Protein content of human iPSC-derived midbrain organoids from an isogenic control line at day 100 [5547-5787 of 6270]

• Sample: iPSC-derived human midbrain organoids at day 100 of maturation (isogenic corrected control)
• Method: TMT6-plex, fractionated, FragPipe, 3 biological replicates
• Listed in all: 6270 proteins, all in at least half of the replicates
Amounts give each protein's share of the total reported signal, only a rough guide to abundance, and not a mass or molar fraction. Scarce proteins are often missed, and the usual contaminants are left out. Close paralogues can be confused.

ASCC2 (Activating signal cointegrator 1 complex subunit 2) [Q9H1I8]: 7.3 ppm; CENPC (Centromere protein C) [Q03188]: 7.3 ppm; KIF16B (Kinesin-like protein KIF16B) [Q96L93]: 7.3 ppm; TMT1B (Thiol S-methyltransferase TMT1B) [Q6UX53]: 7.3 ppm; ITFG2 (KICSTOR complex protein ITFG2) [Q969R8]: 7.3 ppm; UBE3B (Ubiquitin-protein ligase E3B) [Q7Z3V4]: 7.3 ppm; TSPAN31 (Tetraspanin-31) [Q12999]: 7.3 ppm; GEMIN4 (Gem-associated protein 4) [P57678]: 7.3 ppm; IGLON5 (IgLON family member 5) [A6NGN9]: 7.3 ppm; GNL3L (Guanine nucleotide-binding protein-like 3-like protein) [Q9NVN8]: 7.2 ppm; DPF2 (Zinc finger protein ubi-d4) [Q92785]: 7.2 ppm; PARG (Poly(ADP-ribose) glycohydrolase) [Q86W56]: 7.2 ppm; C3orf38 (Uncharacterized protein C3orf38) [Q5JPI3]: 7.2 ppm; ETV6 (Transcription factor ETV6) [P41212]: 7.2 ppm; INPP5K (Inositol polyphosphate 5-phosphatase K) [Q9BT40]: 7.2 ppm; GBP2 (Guanylate-binding protein 2) [P32456]: 7.2 ppm; RBM27 (RNA-binding protein 27) [Q9P2N5]: 7.2 ppm; UBAC2 (Ubiquitin-associated domain-containing protein 2) [Q8NBM4]: 7.2 ppm; SIPA1L1 (Signal-induced proliferation-associated 1-like protein 1) [O43166]: 7.2 ppm; ZNF143 (Zinc finger protein 143) [P52747]: 7.2 ppm; POMK (Protein O-mannose kinase) [Q9H5K3]: 7.2 ppm; SERPINI1 (Neuroserpin) [Q99574]: 7.1 ppm; PIK3R2 (Phosphatidylinositol 3-kinase regulatory subunit beta) [O00459]: 7.1 ppm; KLHL11 (Kelch-like protein 11) [Q9NVR0]: 7.1 ppm; PTPRD (Receptor-type tyrosine-protein phosphatase delta) [P23468]: 7.1 ppm; DNASE1L1 (Deoxyribonuclease-1-like 1) [P49184]: 7.1 ppm; PLXNA3 (Plexin-A3) [P51805]: 7.1 ppm; CNPY4 (Protein canopy homolog 4) [Q8N129]: 7.1 ppm; KIAA0513 (Uncharacterized protein KIAA0513) [O60268]: 7.1 ppm; RBM45 (RNA-binding protein 45) [Q8IUH3]: 7.1 ppm.
SELENOK (Selenoprotein K) [Q9Y6D0]: 7.1 ppm; YIF1A (Protein YIF1A) [O95070]: 7.1 ppm; HEATR5A (HEAT repeat-containing protein 5A) [Q86XA9]: 7 ppm; BOC (Brother of CDO) [Q9BWV1]: 7 ppm; CNOT9 (CCR4-NOT transcription complex subunit 9) [Q92600]: 7 ppm; PBX1 (Pre-B-cell leukemia transcription factor 1) [P40424]: 7 ppm; LRRC41 (Leucine-rich repeat-containing protein 41) [Q15345]: 7 ppm; EPHA2 (Ephrin type-A receptor 2) [P29317]: 7 ppm; SEC61A2 (Protein transport protein Sec61 subunit alpha isoform 2) [Q9H9S3]: 7 ppm; ALDH3B1 (Aldehyde dehydrogenase family 3 member B1) [P43353]: 7 ppm; MIER1 (Mesoderm induction early response protein 1) [Q8N108]: 7 ppm; PPP1R14C (Protein phosphatase 1 regulatory subunit 14C) [Q8TAE6]: 7 ppm; RGS7 (Regulator of G-protein signaling 7) [P49802]: 7 ppm; CEP97 (Centrosomal protein of 97 kDa) [Q8IW35]: 7 ppm; LAMC3 (Laminin subunit gamma-3) [Q9Y6N6]: 7 ppm; ELOVL1 (Very long chain fatty acid elongase 1) [Q9BW60]: 7 ppm; ATP5MK (ATP synthase F(0) complex subunit k, mitochondrial) [Q96IX5]: 7 ppm; FUT11 (GDP-fucose protein O-fucosyltransferase 4) [Q495W5]: 6.9 ppm; KRT19 (Keratin, type I cytoskeletal 19) [P08727]: 6.9 ppm; SUCO (SUN domain-containing ossification factor) [Q9UBS9]: 6.9 ppm; ELAVL4 (ELAV-like protein 4) [P26378]: 6.9 ppm; ZFHX4 (Zinc finger homeobox protein 4) [Q86UP3]: 6.9 ppm; SCAMP4 (Secretory carrier-associated membrane protein 4) [Q969E2]: 6.9 ppm; CHN2 (Beta-chimaerin) [P52757]: 6.9 ppm; STARD3 (StAR-related lipid transfer protein 3) [Q14849]: 6.9 ppm; ZSCAN18 (Zinc finger and SCAN domain-containing protein 18) [Q8TBC5]: 6.9 ppm; ECM2 (Extracellular matrix protein 2) [O94769]: 6.9 ppm; DCAF5 (DDB1- and CUL4-associated factor 5) [Q96JK2]: 6.9 ppm; EBP (3-beta-hydroxysteroid-Delta(8),Delta(7)-isomerase) [Q15125]: 6.9 ppm; STK25 (Serine/threonine-protein kinase 25) [O00506]: 6.9 ppm.
RAB4B (Ras-related protein Rab-4B) [P61018]: 6.9 ppm; CPNE7 (Copine-7) [Q9UBL6]: 6.9 ppm; SPRYD7 (SPRY domain-containing protein 7) [Q5W111]: 6.8 ppm; ICAM5 (Intercellular adhesion molecule 5) [Q9UMF0]: 6.8 ppm; CTSF (Cathepsin F) [Q9UBX1]: 6.8 ppm; STX17 (Syntaxin-17) [P56962]: 6.8 ppm; B3GALT6 (Beta-1,3-galactosyltransferase 6) [Q96L58]: 6.8 ppm; KIF1C (Kinesin-like protein KIF1C) [O43896]: 6.8 ppm; MTCL2 (Microtubule cross-linking factor 2) [O94964]: 6.8 ppm; PALS1 (Protein PALS1) [Q8N3R9]: 6.8 ppm; PHYHD1 (Phytanoyl-CoA dioxygenase domain-containing protein 1) [Q5SRE7]: 6.8 ppm; PKD2 (Polycystin-2) [Q13563]: 6.8 ppm; SEPHS1 (Selenide, water dikinase 1) [P49903]: 6.8 ppm; CDON (Cell adhesion molecule-related/down-regulated by oncogenes) [Q4KMG0]: 6.8 ppm; MRPL47 (Large ribosomal subunit protein uL29m) [Q9HD33]: 6.8 ppm; NTN3 (Netrin-3) [O00634]: 6.7 ppm; INTS11 (Integrator complex subunit 11) [Q5TA45]: 6.7 ppm; OAS3 (2'-5'-oligoadenylate synthase 3) [Q9Y6K5]: 6.7 ppm; POT1 (Protection of telomeres protein 1) [Q9NUX5]: 6.7 ppm; PPP1R37 (Protein phosphatase 1 regulatory subunit 37) [O75864]: 6.7 ppm; UTP15 (U3 small nucleolar RNA-associated protein 15 homolog) [Q8TED0]: 6.7 ppm; METTL5 (rRNA N(6)-adenosine-methyltransferase METTL5) [Q9NRN9]: 6.7 ppm; ZNFX1 (NFX1-type zinc finger-containing protein 1) [Q9P2E3]: 6.7 ppm; CD36 (Platelet glycoprotein 4) [P16671]: 6.7 ppm; RRP1 (Ribosomal RNA processing protein 1 homolog A) [P56182]: 6.7 ppm; RETSAT (All-trans-retinol 13,14-reductase) [Q6NUM9]: 6.7 ppm; EOGT (EGF domain-specific O-linked N-acetylglucosamine transferase) [Q5NDL2]: 6.6 ppm; MSRA (Mitochondrial peptide methionine sulfoxide reductase) [Q9UJ68]: 6.6 ppm; PTK2B (Protein-tyrosine kinase 2-beta) [Q14289]: 6.6 ppm; CCNT2 (Cyclin-T2) [O60583]: 6.6 ppm.
ZNF316 (Zinc finger protein 316) [A6NFI3]: 6.6 ppm; SEZ6L2 (Seizure 6-like protein 2) [Q6UXD5]: 6.6 ppm; MYOZ1 (Myozenin-1) [Q9NP98]: 6.6 ppm; GLI3 (Transcriptional activator GLI3) [P10071]: 6.6 ppm; GNL2 (Nucleolar GTP-binding protein 2) [Q13823]: 6.6 ppm; VPS52 (Vacuolar protein sorting-associated protein 52 homolog) [Q8N1B4]: 6.5 ppm; BAHCC1 (BAH and coiled-coil domain-containing protein 1) [Q9P281]: 6.5 ppm; HOMER3 (Homer protein homolog 3) [Q9NSC5]: 6.5 ppm; ARMC9 (LisH domain-containing protein ARMC9) [Q7Z3E5]: 6.5 ppm; PAG1 (Phosphoprotein associated with glycosphingolipid-enriched microdomains 1) [Q9NWQ8]: 6.5 ppm; NOC3L (Nucleolar complex protein 3 homolog) [Q8WTT2]: 6.5 ppm; RPF1 (Ribosome production factor 1) [Q9H9Y2]: 6.5 ppm; SCN3B (Sodium channel regulatory subunit beta-3) [Q9NY72]: 6.5 ppm; USP40 (Ubiquitin carboxyl-terminal hydrolase 40) [Q9NVE5]: 6.5 ppm; MTPN (Myotrophin) [P58546]: 6.4 ppm; SMARCAD1 (SWI/SNF-related matrix-associated actin-dependent regulator of chromatin subfamily A containing DEAD/H box 1) [Q9H4L7]: 6.4 ppm; PTPRN (Receptor-type tyrosine-protein phosphatase-like N) [Q16849]: 6.4 ppm; PYCR3 (Pyrroline-5-carboxylate reductase 3) [Q53H96]: 6.4 ppm; STMN3 (Stathmin-3) [Q9NZ72]: 6.4 ppm; KIAA0930 (Uncharacterized protein KIAA0930) [Q6ICG6]: 6.4 ppm; EHMT2 (Histone-lysine N-methyltransferase EHMT2) [Q96KQ7]: 6.4 ppm; GALNT17 (Polypeptide N-acetylgalactosaminyltransferase 17) [Q6IS24]: 6.4 ppm; HACL1 (2-hydroxyacyl-CoA lyase 1) [Q9UJ83]: 6.4 ppm; RHOQ (Rho-related GTP-binding protein RhoQ) [P17081]: 6.4 ppm; KATNA1 (Katanin p60 ATPase-containing subunit A1) [O75449]: 6.4 ppm; CLEC16A (Protein CLEC16A) [Q2KHT3]: 6.4 ppm; NFATC4 (Nuclear factor of activated T-cells, cytoplasmic 4) [Q14934]: 6.3 ppm; KLHL42 (Kelch-like protein 42) [Q9P2K6]: 6.3 ppm; YIF1B (Protein YIF1B) [Q5BJH7]: 6.3 ppm; CIAO2A (Cytosolic iron-sulfur assembly component 2A) [Q9H5X1]: 6.3 ppm.
MUL1 (Mitochondrial ubiquitin ligase activator of NFKB 1) [Q969V5]: 6.3 ppm; DCAF13 (DDB1- and CUL4-associated factor 13) [Q9NV06]: 6.3 ppm; DTNBP1 (Dysbindin) [Q96EV8]: 6.3 ppm; PAXBP1 (PAX3- and PAX7-binding protein 1) [Q9Y5B6]: 6.3 ppm; ZER1 (Protein zer-1 homolog) [Q7Z7L7]: 6.3 ppm; SAMD4A (Protein Smaug homolog 1) [Q9UPU9]: 6.3 ppm; GXYLT2 (Glucoside xylosyltransferase 2) [A0PJZ3]: 6.3 ppm; GFRA3 (GDNF family receptor alpha-3) [O60609]: 6.3 ppm; MPP1 (55 kDa erythrocyte membrane protein) [Q00013]: 6.3 ppm; HSPB7 (Heat shock protein beta-7) [Q9UBY9]: 6.2 ppm; DYNC2H1 (Cytoplasmic dynein 2 heavy chain 1) [Q8NCM8]: 6.2 ppm; GTF2H3 (General transcription factor IIH subunit 3) [Q13889]: 6.2 ppm; SLC16A2 (Monocarboxylate transporter 8) [P36021]: 6.2 ppm; QTRT2 (Queuine tRNA-ribosyltransferase accessory subunit 2) [Q9H974]: 6.2 ppm; TIMM9 (Mitochondrial import inner membrane translocase subunit Tim9) [Q9Y5J7]: 6.2 ppm; CMSS1 (Protein CMSS1) [Q9BQ75]: 6.2 ppm; PPIP5K1 (Inositol hexakisphosphate and diphosphoinositol-pentakisphosphate kinase 1) [Q6PFW1]: 6.2 ppm; CHST2 (Carbohydrate sulfotransferase 2) [Q9Y4C5]: 6.1 ppm; CEBPB (CCAAT/enhancer-binding protein beta) [P17676]: 6.1 ppm; PI15 (Peptidase inhibitor 15) [O43692]: 6.1 ppm; CNNM3 (Metal transporter CNNM3) [Q8NE01]: 6.1 ppm; PCMTD1 (Protein-L-isoaspartate O-methyltransferase domain-containing protein 1) [Q96MG8]: 6.1 ppm; BLOC1S5 (Biogenesis of lysosome-related organelles complex 1 subunit 5) [Q8TDH9]: 6.1 ppm; LEF1 (Lymphoid enhancer-binding factor 1) [Q9UJU2]: 6.1 ppm; UTP25 (U3 small nucleolar RNA-associated protein 25 homolog) [Q68CQ4]: 6.1 ppm; OTUD7B (OTU domain-containing protein 7B) [Q6GQQ9]: 6 ppm; C19orf47 (Uncharacterized protein C19orf47) [Q8N9M1]: 6 ppm; HELZ (Probable helicase with zinc finger domain) [P42694]: 6 ppm; ARHGAP31 (Rho GTPase-activating protein 31) [Q2M1Z3]: 6 ppm; PDE7A (High affinity 3',5'-cyclic-AMP phosphodiesterase 7A) [Q13946]: 6 ppm.
KCTD3 (BTB/POZ domain-containing protein KCTD3) [Q9Y597]: 6 ppm; TSPAN9 (Tetraspanin-9) [O75954]: 6 ppm; HLTF (Helicase-like transcription factor) [Q14527]: 6 ppm; PLEKHG3 (Pleckstrin homology domain-containing family G member 3) [A1L390]: 6 ppm; PWP2 (Periodic tryptophan protein 2 homolog) [Q15269]: 6 ppm; MTHFD2 (Bifunctional methylenetetrahydrofolate dehydrogenase/cyclohydrolase, mitochondrial) [P13995]: 6 ppm; TBC1D22A (TBC1 domain family member 22A) [Q8WUA7]: 6 ppm; DDR1 (Epithelial discoidin domain-containing receptor 1) [Q08345]: 6 ppm; MLIP (Muscular LMNA-interacting protein) [Q5VWP3]: 5.9 ppm; RAB7B (Ras-related protein Rab-7b) [Q96AH8]: 5.9 ppm; ACP1 (Low molecular weight phosphotyrosine protein phosphatase) [P24666]: 5.9 ppm; ZNF622 (Cytoplasmic 60S subunit biogenesis factor ZNF622) [Q969S3]: 5.9 ppm; SPIRE1 (Protein spire homolog 1) [Q08AE8]: 5.9 ppm; BBS4 (BBSome complex member BBS4) [Q96RK4]: 5.9 ppm; CTDSPL2 (CTD small phosphatase-like protein 2) [Q05D32]: 5.9 ppm; LIMK1 (LIM domain kinase 1) [P53667]: 5.9 ppm; CDK14 (Cyclin-dependent kinase 14) [O94921]: 5.9 ppm; PLA2G15 (Lysosomal phospholipase A and acyltransferase) [Q8NCC3]: 5.9 ppm; KCTD16 (BTB/POZ domain-containing protein KCTD16) [Q68DU8]: 5.9 ppm; ZGPAT (Zinc finger CCCH-type with G patch domain-containing protein) [Q8N5A5]: 5.9 ppm; FBXO6 (F-box only protein 6) [Q9NRD1]: 5.9 ppm; KRIT1 (Krev interaction trapped protein 1) [O00522]: 5.9 ppm; APOD (Apolipoprotein D) [P05090]: 5.8 ppm; CTSK (Cathepsin K) [P43235]: 5.8 ppm; CYLD (Ubiquitin carboxyl-terminal hydrolase CYLD) [Q9NQC7]: 5.8 ppm; PARP2 (Poly [ADP-ribose] polymerase 2) [Q9UGN5]: 5.8 ppm; AP4S1 (AP-4 complex subunit sigma-1) [Q9Y587]: 5.8 ppm; CLEC3B (Tetranectin) [P05452]: 5.8 ppm; CAV3 (Caveolin-3) [P56539]: 5.8 ppm; PRPF18 (Pre-mRNA-splicing factor 18) [Q99633]: 5.8 ppm.
MAB21L1 (Putative nucleotidyltransferase MAB21L1) [Q13394]: 5.8 ppm; ABHD14B (Putative protein-lysine deacylase ABHD14B) [Q96IU4]: 5.8 ppm; SERGEF (Secretion-regulating guanine nucleotide exchange factor) [Q9UGK8]: 5.8 ppm; ALX4 (Homeobox protein aristaless-like 4) [Q9H161]: 5.8 ppm; SLC38A7 (Sodium-coupled neutral amino acid transporter 7) [Q9NVC3]: 5.8 ppm; GSTZ1 (Maleylacetoacetate isomerase) [O43708]: 5.7 ppm; NPEPL1 (Probable aminopeptidase NPEPL1) [Q8NDH3]: 5.7 ppm; RGS12 (Regulator of G-protein signaling 12) [O14924]: 5.7 ppm; GOLPH3L (Golgi phosphoprotein 3-like) [Q9H4A5]: 5.7 ppm; PRKD1 (Serine/threonine-protein kinase D1) [Q15139]: 5.7 ppm; CCDC59 (Thyroid transcription factor 1-associated protein 26) [Q9P031]: 5.7 ppm; APC (Adenomatous polyposis coli protein) [P25054]: 5.7 ppm; PDF (Peptide deformylase, mitochondrial) [Q9HBH1]: 5.7 ppm; AGPAT5 (1-acyl-sn-glycerol-3-phosphate acyltransferase epsilon) [Q9NUQ2]: 5.7 ppm; COA1 (Cytochrome c oxidase assembly factor 1 homolog) [Q9GZY4]: 5.7 ppm; KIN (DNA/RNA-binding protein KIN17) [O60870]: 5.7 ppm; GPR89A (Golgi pH regulator A) [B7ZAQ6]: 5.7 ppm; MGAT2 (Alpha-1,6-mannosyl-glycoprotein 2-beta-N-acetylglucosaminyltransferase) [Q10469]: 5.7 ppm; SLC30A1 (Proton-coupled zinc antiporter SLC30A1) [Q9Y6M5]: 5.7 ppm; GSTT2 (Glutathione S-transferase theta-2) [P0CG29]: 5.7 ppm; PARVB (Beta-parvin) [Q9HBI1]: 5.7 ppm; TRIM5 (Tripartite motif-containing protein 5) [Q9C035]: 5.7 ppm; NOM1 (Nucleolar MIF4G domain-containing protein 1) [Q5C9Z4]: 5.7 ppm; HHATL (Protein-cysteine N-palmitoyltransferase HHAT-like protein) [Q9HCP6]: 5.7 ppm; PXDC1 (PX domain-containing protein 1) [Q5TGL8]: 5.6 ppm; SEMG2 (Semenogelin-2) [Q02383]: 5.6 ppm; DHX40 (Probable ATP-dependent RNA helicase DHX40) [Q8IX18]: 5.6 ppm; STRBP (Spermatid perinuclear RNA-binding protein) [Q96SI9]: 5.6 ppm; RND3 (Rho-related GTP-binding protein RhoE) [P61587]: 5.6 ppm; CEP170B (Centrosomal protein of 170 kDa protein B) [Q9Y4F5]: 5.6 ppm.
RHBDF1 (Inactive rhomboid protein 1) [Q96CC6]: 5.6 ppm; PIAS2 (E3 SUMO-protein ligase PIAS2) [O75928]: 5.6 ppm; BET1 (BET1 homolog) [O15155]: 5.6 ppm; SLC26A2 (Sulfate transporter) [P50443]: 5.6 ppm; CCN2 (CCN family member 2) [P29279]: 5.6 ppm; GLTP (Glycolipid transfer protein) [Q9NZD2]: 5.6 ppm; GLRX5 (Glutaredoxin-related protein 5, mitochondrial) [Q86SX6]: 5.6 ppm; GANC (Neutral alpha-glucosidase C) [Q8TET4]: 5.6 ppm; PDE7B (3',5'-cyclic-AMP phosphodiesterase 7B) [Q9NP56]: 5.6 ppm; MINDY3 (Ubiquitin carboxyl-terminal hydrolase MINDY-3) [Q9H8M7]: 5.5 ppm; STARD10 (START domain-containing protein 10) [Q9Y365]: 5.5 ppm; ZFAND6 (AN1-type zinc finger protein 6) [Q6FIF0]: 5.5 ppm; ACVR1 (Activin receptor type-1) [Q04771]: 5.5 ppm; GLT8D2 (Glycosyltransferase 8 domain-containing protein 2) [Q9H1C3]: 5.5 ppm; HEATR5B (HEAT repeat-containing protein 5B) [Q9P2D3]: 5.5 ppm; MRPL13 (Large ribosomal subunit protein uL13m) [Q9BYD1]: 5.5 ppm; CARMIL3 (Capping protein, Arp2/3 and myosin-I linker protein 3) [Q8ND23]: 5.5 ppm; MEGF10 (Multiple epidermal growth factor-like domains protein 10) [Q96KG7]: 5.5 ppm; ZFYVE9 (Zinc finger FYVE domain-containing protein 9) [O95405]: 5.5 ppm; RNF14 (E3 ubiquitin-protein ligase RNF14) [Q9UBS8]: 5.5 ppm; POLR1F (DNA-directed RNA polymerase I subunit RPA43) [Q3B726]: 5.5 ppm; NOTCH1 (Neurogenic locus notch homolog protein 1) [P46531]: 5.5 ppm; INTS5 (Integrator complex subunit 5) [Q6P9B9]: 5.4 ppm; ESF1 (ESF1 homolog) [Q9H501]: 5.4 ppm; CA9 (Carbonic anhydrase 9) [Q16790]: 5.4 ppm; ANKRD16 (Ankyrin repeat domain-containing protein 16) [Q6P6B7]: 5.4 ppm; WIPI2 (WD repeat domain phosphoinositide-interacting protein 2) [Q9Y4P8]: 5.4 ppm; ITPA (Inosine triphosphate pyrophosphatase) [Q9BY32]: 5.3 ppm; COMMD5 (COMM domain-containing protein 5) [Q9GZQ3]: 5.3 ppm; PCSK2 (Neuroendocrine convertase 2) [P16519]: 5.3 ppm.
LINGO1 (Leucine-rich repeat and immunoglobulin-like domain-containing nogo receptor-interacting protein 1) [Q96FE5]: 5.3 ppm.